SELENOT, Thioredoxin reductase-like selenoprotein T, Gallus gallus

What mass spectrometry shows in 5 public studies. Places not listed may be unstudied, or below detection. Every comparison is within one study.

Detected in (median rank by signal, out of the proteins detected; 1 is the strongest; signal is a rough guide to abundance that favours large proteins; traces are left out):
- midbrain	no. 1100 of 5800 (1 study)
- DT40 cells	no. 2200 of 6100 (1 study)
- liver	no. 2700 of 5300 (1 study)
- brain	no. 3200 of 6300 (1 study)

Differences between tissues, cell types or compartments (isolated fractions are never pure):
- migrasomes (collagen) vs cell body, in Gallus gallus embryo cells: 2.2× higher (n=3)
- migrasomes (trypsin) vs cell body, in Gallus gallus embryo cells: 1.9× higher (n=2)